# Psen1 – Presenilin-1 in Rattus norvegicus

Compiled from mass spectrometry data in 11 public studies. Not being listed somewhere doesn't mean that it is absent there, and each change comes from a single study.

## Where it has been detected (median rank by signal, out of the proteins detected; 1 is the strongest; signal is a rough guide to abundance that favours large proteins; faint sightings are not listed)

  glomerulus [#2200 of 6200 (1 study)]
  NR8383 cells [#2200 of 6000 (1 study)]
  atrial cardiomyocytes [#2000 of 4400 (1 study)]
  kidney tubules [#2900 of 5900 (1 study)]
  kidney [#3500 of 7600 (2 studies, 3400 to 3700)]
  cerebral cortex [#2600 of 3900 (1 study)]
  cultured neuronal cells [#4000 of 6300 (1 study)]
  hippocampus [#5300 of 8500 (2 studies, 5300 to 5400)]
  INS-1E cells [#6800 of 10000 (1 study)]

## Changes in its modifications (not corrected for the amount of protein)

  S368 phosphorylation (P97887): hyperosmotic stress vs untreated, in differentiated rat L6 myotubes: 7.2-fold lower (n=3)
  S372 phosphorylation (P97887): hyperosmotic stress vs untreated, in differentiated rat L6 myotubes: 7.5-fold lower (n=3)
  T371 phosphorylation (P97887): hyperosmotic stress vs untreated, in differentiated rat L6 myotubes: 7.7-fold lower (n=3)